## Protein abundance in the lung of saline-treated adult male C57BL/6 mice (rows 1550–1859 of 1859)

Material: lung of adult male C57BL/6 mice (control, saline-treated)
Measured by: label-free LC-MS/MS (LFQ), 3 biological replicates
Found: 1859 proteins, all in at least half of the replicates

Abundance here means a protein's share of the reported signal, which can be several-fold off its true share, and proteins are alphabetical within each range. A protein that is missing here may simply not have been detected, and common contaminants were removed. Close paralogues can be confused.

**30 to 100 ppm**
Aars1
Abcf1
Actl6a
Adpgk
Anpep
Aoc3
Apip
Arhgef2
As3mt
Bphl
Cd2ap
Cdc42bpg
Cfb
Chmp3
Cirbp
Ctnnbl1
Cybb
Ddx21
Ddx46
Dnaja1
Dock2
Eea1
Eif4g2
Fkbp3
Fscn1
Glrx
Gstm5
Hnrnph2
Hnrnpll
Ighg1
Inpp1
Ipo7
Itga2
Lmcd1
Lrrc47
Lsp1
Mccc2
Myo18a
Nudt21
Pgm5
Plpbp
Ptprc
Pygl
Reps1/Reps2
Rigi
Rmdn2
Rragc/Rragd
Safb/Safb2
Sec23ip
Sf3a3
Sgta
Slc39a4
Smtn
Snap23
Sort1
Sparcl1
Srp54
Stag2/Stag1
Stam
Timm50
Tmed5
Tom1
Tspan9
Xrn2

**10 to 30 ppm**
Aacs
Acin1
Acox1
Adrm1
Adss1
Agk
Ampd3
Ank3
Ankrd44
Ano10
Anxa8
Ap1m2
Ap3d1
Apool
Appl1
Arap1
Arap3
Arfip1
Arhgef12
Arl8b
Atp6v0a1/Atp6v0a2
Bag3
Bnip2/Atcay
Brk1
C4b
C5
Carmil1
Casp6
Casp7
Cast
Cd177
Cd74
Cdc42ep4
Cdc5l
Cdk5
Cdk5rap3
Cemip2
Cfi
Cisd2
Cmtr1
Cnp
Cobll1
Col12a1
Colgalt1
Cops7a
Cpsf6
Csnk1a1
Csnk2a1
Ctps1
Ctps2
Cul3
Cul5
Cyp2d22
Dapk2
Dcun1d1
Ddi2
Dnajc13
Dnm1l
Dock1
Dock7
Dock8
Dock9
Drg1
Dtx3l
Efnb1
Eif1/Eif1b
Eif2a
Eml4
Endod1
Epb42
Epn1
Eppk1
Eps15l1
Ero1a
Exoc4
Fam114a1
FAM120A
Fam98b
Fcho2
Fkbp2
Fnbp1
Gabpa
Gbp7
Glipr2
Gmps
Gns
Grpel1
Gstt2
Gtpbp1
Gucy1a2
Hcfc1
Hcls1
Hip1r
Hk2
Hspa12a
Ifit1
Ifit3
Igfbp7
Iigp1
Isg15
Itgam
Itgav
Itih4
Lama5
Lars1
Ldb3
Lgals3bp
Lmod1
Lnpep
Lpcat3
Lrg1
Lrrfip2
Man2a1
Map1lc3b/Map1lc3a
Map1s
Mars1
Mccc1
Mgll
Mical1
Mmp9
Mogs
Mospd2
Mpp2
Mrc2
Mri1
Mthfd1l
Mtmr2
Mtpn
Mybbp1a
Mybphl
Myl12b
Myo1f
Naalad2
Nat2/Nat3/Nat1
Ncf2
Ndrg1
Ndufa9
Ndufb7
Ndufs4
Nhlrc2
Nid2
Nisch
Nit2
Nol3
Npepl1
Npnt
Nrdc
Nt5c
Nup155
Opa1
Osbp
Paip1
Parp3
Parp9
Pcyox1
Pdcd5
Pdcl3
Pdia5
Pfkm
Phgdh
Pitpnb
Pitpnm2
Plbd1
Plbd2
Plcb4
Plcg1
Plcg2
Plek
Plxnb2
Pml
Poglut3
Ppm1a
Ppp2r5d
Ppp6r3
Ppt1
Prkcd
Prmt1
Prpsap2
Psip1
Psmb10
Pspc1
Ptgr3
Qsox1
Rab31/Rab22a
Rad21
Raver1
Rcc1
Rela/Rel
Retnlg
Rmdn1
Rnf213
Scamp3
Scfd1
Sec14l4
Sephs1
Serinc3
Serpina3m
Serpina3n
Serpinf2
Sfxn1
Sh3gl1
Slc25a13
Slc6a14
Slfn5
Sntb1
Snu13
Srp68
Srp72
Srsf11
Strip1/Strip2
Sugt1
Tacc1
Tcea1
Tgtp1/Tgtp2
Thoc2
Timp3
Tmx2
Tollip
Tor1b
Tpp2
Tpr
Tram1
Trnt1
Tsg101
Uba7
Ube4a
Ubl4a
Ubqln1
Ufd1
Ugdh
Ugt1a6
Vcam1
Vkorc1l1
Vps25
Vwa8
Wdr37
Zc3hav1

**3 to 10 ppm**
Agt
Ankrd13a/Ankrd13d
Ctsg
Nrbp1
Psme3
Ptpn12
Sdr39u1
Twf2
Wdfy3